## HGT19, Hgt19p in Candida albicans

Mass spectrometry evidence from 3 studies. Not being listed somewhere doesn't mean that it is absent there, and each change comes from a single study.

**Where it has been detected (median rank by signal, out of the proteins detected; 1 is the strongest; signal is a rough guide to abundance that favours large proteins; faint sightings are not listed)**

  cultured cells | #1800 of 3300 (1 study)

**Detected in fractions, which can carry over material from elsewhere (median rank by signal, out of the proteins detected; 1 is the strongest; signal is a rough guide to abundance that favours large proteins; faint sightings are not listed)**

  cultured cells, mitochondria | #410 of 2000 (1 study)

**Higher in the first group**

  Candida albicans SC5314 cells | Spider medium vs YNB minimal medium | 12x (n=4)
  Candida albicans cells | gid5 deletion vs wild type | 4.2x (n=3)